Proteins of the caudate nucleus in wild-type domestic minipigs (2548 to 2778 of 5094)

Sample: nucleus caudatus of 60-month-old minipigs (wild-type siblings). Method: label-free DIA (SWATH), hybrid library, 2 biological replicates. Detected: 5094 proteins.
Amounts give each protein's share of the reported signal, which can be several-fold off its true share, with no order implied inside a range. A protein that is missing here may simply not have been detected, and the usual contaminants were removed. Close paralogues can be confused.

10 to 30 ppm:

| Gene | Description |
| --- | --- |
| A0A287A4G3 | Uncharacterized protein |
| A0A287BAB3 | Ig-like domain-containing protein |
| A0A287BRA2 | Zinc finger piccolo-type domain-containing protein |
| ABRAXAS2 | Abraxas 2, BRISC complex subunit |
| ACAN | Aggrecan core protein |
| ADA2 | Adenosine deaminase 2 |
| ALDH1B1 | Aldehyde dehydrogenase 1A1 |
| ALYREF | Aly/REF export factor |
| ANP32B | Acidic leucine-rich nuclear phosphoprotein 32 family member |
| ARFGEF2 | ADP ribosylation factor guanine nucleotide exchange factor 2 |
| ARHGEF6 | Rac/Cdc42 guanine nucleotide exchange factor 6 |
| ARL6 | ADP-ribosylation factor-like protein 6 |
| ARMC1 | Armadillo repeat-containing protein 1 |
| ASAP2 | Arf-GAP with SH3 domain, ANK repeat and PH domain-containing protein 2 isoform a |
| ATP13A1 | Endoplasmic reticulum transmembrane helix translocase |
| ATP6AP2 | Renin receptor |
| ATXN2L | Ataxin 2 like |
| B4GAT1 | Beta-1,4-glucuronyltransferase 1 |
| BABAM2 | BRISC and BRCA1-A complex member 2 |
| BNIP1 | BCL2 interacting protein 1 |
| BPGM | Phosphoglycerate mutase |
| BRAF | non-specific serine/threonine protein kinase |
| BTF3L4 | Transcription factor BTF3 |
| C14H1orf198 | Chromosome 14 C1orf198 homolog |
| C5H12orf57 | Protein C10 |
| CA4 | Carbonic anhydrase 4 |
| CACNA1B | Voltage-dependent N-type calcium channel subunit alpha |
| CARMIL2 | Capping protein, Arp2/3 and myosin-I linker protein 2 |
| CARS2 | cysteine--tRNA ligase |
| CAVIN1 | Caveolae associated protein 1 |
| CCAR2 | Cell cycle and apoptosis regulator 2 |
| CCZ1 | Vacuolar fusion protein CCZ1 homolog |
| CDC42EP1 | CDC42 effector protein 1 |
| CDH11 | Cadherin 11 |
| CFAP36 | Cilia- and flagella-associated protein 36 |
| CFB | Complement factor B |
| CHMP5 | Charged multivesicular body protein 5 |
| CHMP6 | Charged multivesicular body protein 6 |
| CHP1 | Calcineurin like EF-hand protein 1 |
| CLEC2L | C-type lectin domain family 2 member L |
| CMAS | N-acylneuraminate cytidylyltransferase |
| CMPK2 | UMP-CMP kinase 2, mitochondrial |
| CNTN4 | Contactin 4 |
| COL1A1 | Collagen alpha-1(I) chain preproprotein |
| COL4A2 | Collagen type IV alpha 2 chain |
| COL6A1 | Collagen alpha-1(VI) chain |
| COMMD9 | COMM domain containing 9 |
| COPG1 | Coatomer subunit gamma |
| COQ9 | Ubiquinone biosynthesis protein |
| CPI17 | Protein phosphatase 1 regulatory subunit 14A |
| CPNE4 | Copine-4 |
| CPT1C | Palmitoyl thioesterase CPT1C |
| CRBN | Protein cereblon |
| CREG1 | Cellular repressor of E1A stimulateds 1 |
| CRYZL1 | Quinone oxidoreductase-like protein 1 |
| CSNK1E | non-specific serine/threonine protein kinase |
| CSTF2 | Cleavage stimulation factor subunit 2 |
| CYTH3 | Cytohesin 3 |
| DCPS | m7GpppX diphosphatase |
| DDHD2 | DDHD domain containing 2 |
| DLGAP2 | DLG associated protein 2 |
| DMD | Dystrophin |
| DNAJC3 | DnaJ homolog subfamily C member 3 |
| DPP9 | dipeptidyl-peptidase IV |
| DRG1 | Developmentally-regulated GTP-binding protein 1 |
| DTD1 | D-aminoacyl-tRNA deacylase |
| EIF2A | Eukaryotic translation initiation factor 2A |
| EIF3I | Eukaryotic translation initiation factor 3 subunit I |
| ELAVL3 | ELAV-like protein |
| ELMO2 | Engulfment and cell motility 2 |
| ELP3 | Elongator complex protein 3 |
| EPM2AIP1 | EPM2A interacting protein 1 |
| ERH | Enhancer of rudimentary homolog |
| ERI3 | ERI1 exoribonuclease family member 3 |
| ESYT2 | Extended synaptotagmin-2 |
| EXOG | Nuclease EXOG, mitochondrial |
| FAHD1 | Oxaloacetate tautomerase FAHD1, mitochondrial |
| FAM169A | Family with sequence similarity 169 member A |
| FAM210A | Protein FAM210A |
| FBL | Fibrillarin |
| FN3K | protein-ribulosamine 3-kinase |
| FPGT | Fucose-1-phosphate guanylyltransferase |
| GABRA2 | Gamma-aminobutyric acid receptor subunit alpha-2 |
| GARNL3 | GTPase-activating Rap/Ran-GAP domain-like protein 3 |
| GCSH | Glycine cleavage system H protein |
| GGA1 | ADP-ribosylation factor-binding protein GGA1 isoform 1 |
| GIPC1 | GIPC PDZ domain containing family member 1 |
| GPR37 | G protein-coupled receptor 37 |
| HNMT | Histamine N-methyltransferase |
| HNRNPH2 | Heterogeneous nuclear ribonucleoprotein H2 |
| HSPA1L | Heat shock 70 kDa protein 1-like |
| HTRA2 | Serine protease HTRA2, mitochondrial |
| IDE | Insulin-degrading enzyme |
| INPP5A | inositol-polyphosphate 5-phosphatase |
| INTS11 | Integrator complex subunit 11 |
| ITGB2 | Integrin beta |
| JPT1 | Jupiter microtubule associated homolog 1 |
| KIAA1217 | KIAA1217 |
| KIF3A | Kinesin-like protein |
| KIF5A | Kinesin family member 5A |
| L3HYPDH | trans-L-3-hydroxyproline dehydratase |
| LIMS1 | LIM and senescent cell antigen-like-containing domain protein 1 |
| LMTK3 | non-specific serine/threonine protein kinase |
| LOC100158115 | Acyl-coenzyme A thioesterase 4 |
| LOC100513346 | Mitochondria-associated granulocyte macrophage CSF-signaling molecule |
| LSM2 | U6 snRNA-associated Sm-like protein LSm2 |
| LZIC | Protein LZIC |
| LZTS1 | Leucine zipper tumor suppressor 1 |
| MAL | Myelin and lymphocyte protein |
| MAP2K6 | mitogen-activated protein kinase kinase |
| MCAM | Cell surface glycoprotein MUC18 |
| MFSD6 | Major facilitator superfamily domain-containing protein 6 |
| MOB2 | MOB kinase activator 2 |
| MON2 | Protein MON2 homolog |
| MRPL1 | Large ribosomal subunit protein uL1m |
| MRPL22 | Large ribosomal subunit protein uL22m |
| MRPS10 | Small ribosomal subunit protein uS10m |
| MRRF | Ribosome-recycling factor, mitochondrial |
| MRTFB | Myocardin related transcription factor B |
| MSRA | Mitochondrial peptide methionine sulfoxide reductase |
| MTMR1 | phosphatidylinositol-3,5-bisphosphate 3-phosphatase |
| MTX3 | Metaxin |
| MYO1C | Unconventional myosin-Ic |
| MYO1E | Myosin IE |
| MYO5C | Myosin VC |
| NAA10 | N-terminal amino-acid N(alpha)-acetyltransferase NatA |
| NACAD | NAC alpha domain containing |
| NDEL1 | Nuclear distribution protein nudE-like 1 |
| NDUFAF4 | NADH dehydrogenase [ubiquinone] 1 alpha subcomplex assembly factor 4 |
| NEK7 | NEK6-subfamily protein kinase |
| NGLY1 | Peptide-N(4)-(N-acetyl-beta-glucosaminyl)asparagine amidase |
| NHERF2 | Na(+)/H(+) exchange regulatory cofactor NHE-RF |
| NMT2 | Glycylpeptide N-tetradecanoyltransferase |
| NOP56 | Nucleolar protein 56 |
| NOP58 | Nucleolar protein 58 |
| NT5DC3 | 5'-nucleotidase domain containing 3 |
| NUDCD3 | NudC domain-containing protein 3 |
| NUDT16 | U8 snoRNA-decapping enzyme |
| OSCP1 | Organic solute carrier partner 1 |
| OSTF1 | Osteoclast-stimulating factor 1 |
| PACSIN3 | Protein kinase C and casein kinase substrate in neurons 3 |
| PCDH7 | Protocadherin 7 |
| PDE12 | 2',5'-phosphodiesterase 12 |
| PFDN5 | MYG1 exonuclease |
| PIGS | GPI transamidase component PIG-S |
| PIK3R4 | Phosphoinositide 3-kinase regulatory subunit 4 |
| PIP5K1B | Phosphatidylinositol 4-phosphate 5-kinase type-1 beta isoform X1 |
| PLCD1 | Phosphoinositide phospholipase C |
| PLXNB2 | Plexin B2 |
| PPFIA1 | PTPRF interacting protein alpha 1 |
| PPP1R12A | Protein phosphatase 1 regulatory subunit |
| PPP3CC | Serine/threonine-protein phosphatase |
| PPP6C | Serine/threonine-protein phosphatase |
| PRCP | Lysosomal Pro-X carboxypeptidase |
| PRKAA2 | 5'-AMP-activated protein kinase catalytic subunit alpha-2 |
| PRMT8 | type I protein arginine methyltransferase |
| PRODH | Proline dehydrogenase |
| PSMF1 | Proteasome inhibitor PI31 subunit |
| PTP4A1 | Protein tyrosine phosphatase 4A1 |
| PTPRN2 | Protein tyrosine phosphatase receptor type N2 |
| QNG1 | Queuosine 5'-phosphate N-glycosylase/hydrolase |
| RASGRF1 | Ras protein specific guanine nucleotide releasing factor 1 |
| RBKS | Ribokinase |
| RBX1 | E3 ubiquitin-protein ligase RBX1 |
| RCAN1 | Calcipressin-1 |
| REPS2 | RALBP1 associated Eps domain containing 2 |
| REXO2 | Oligoribonuclease, mitochondrial |
| RGN | Regucalcin |
| RIMBP2 | RIMS-binding protein 2 |
| RMC1 | Regulator of MON1-CCZ1 |
| RNF123 | E3 ubiquitin-protein ligase RNF123 |
| RPE | Ribulose-phosphate 3-epimerase |
| RPL18A | Large ribosomal subunit protein eL20 |
| RPS2 | Small ribosomal subunit protein uS5 |
| RPS21 | Small ribosomal subunit protein eS21 |
| RPS28 | Small ribosomal subunit protein eS28 |
| RPTOR | Regulatory-associated protein of mTOR |
| RRAS | RAS related |
| S1PR1 | Sphingosine 1-phosphate receptor 1 |
| S1PR5 | Sphingosine 1-phosphate receptor 5 |
| SARM1 | NAD(+) hydrolase SARM1 |
| SCN4B | Sodium channel regulatory subunit beta-4 |
| SCYL1 | N-terminal kinase-like protein |
| SEC13 | Protein SEC13 homolog |
| SEC63 | Translocation protein SEC63 homolog |
| SEMA4A | Semaphorin-4A |
| SIK3 | non-specific serine/threonine protein kinase |
| SIRT5 | NAD-dependent protein deacylase sirtuin-5, mitochondrial |
| SLC25A46 | Mitochondrial outer membrane protein SLC25A46 |
| SLC6A7 | Transporter |
| SLC7A11 | Cystine/glutamate transporter |
| SLIRP | SRA stem-loop-interacting RNA-binding protein, mitochondrial |
| SLIT1 | Slit homolog 1 protein |
| SNRPD1 | Small nuclear ribonucleoprotein Sm D1 |
| SNRPN | Small nuclear ribonucleoprotein-associated protein |
| SPOCK2 | Testican-2 |
| SRP68 | Signal recognition particle subunit SRP68 |
| SRPK2 | SRSF protein kinase 2 |
| SRPRB | Signal recognition particle receptor subunit beta |
| STK32C | Serine/threonine-protein kinase 32C |
| STX4 | Syntaxin-4 |
| SUOX | Sulfite oxidase, mitochondrial |
| SYNRG | Synergin gamma |
| TANGO2 | Transport and golgi organization 2 homolog |
| TBCC | Tubulin-specific chaperone C |
| TBRG4 | FAST kinase domain-containing protein 4 |
| TCAF1 | TRPM8 channel associated factor 1 |
| TIMM22 | Mitochondrial import inner membrane translocase subunit TIM22 |
| TMEM11 | Transmembrane protein 11 |
| TMX1 | Thioredoxin-related transmembrane protein 1 |
| TMX2 | Thioredoxin-related transmembrane protein 2 |
| TMX4 | Thioredoxin related transmembrane protein 4 |
| TOMM5 | Mitochondrial import receptor subunit TOM5 |
| TPM2 | Tropomyosin 2 |
| TRA2B | Transformer-2 protein homolog beta |
| TRAPPC13 | Trafficking protein particle complex subunit 13 |
| TRAPPC5 | Trafficking protein particle complex subunit 5 |
| TRHDE | Thyrotropin-releasing hormone-degrading ectoenzyme |
| TTYH2 | Protein tweety homolog |
| U2AF2 | Splicing factor U2AF subunit |
| UBE2D3 | Ubiquitin conjugating enzyme E2 D3 |
| UTRN | Utrophin |
| VBP1 | Prefoldin subunit 3 |
| VPS33A | Vacuolar protein sorting-associated protein 33A |
| VPS35L | VPS35 endosomal protein-sorting factor-like |
| VPS8 | Vacuolar protein sorting-associated protein 8 homolog |
| VWA8 | von Willebrand factor A domain-containing protein 8 |
| WASHC4 | WASH complex subunit 4 |
| WDR11 | WD repeat-containing protein 11 |
| ZRANB2 | Zinc finger Ran-binding domain-containing protein 2 |
| ZYX | Zyxin |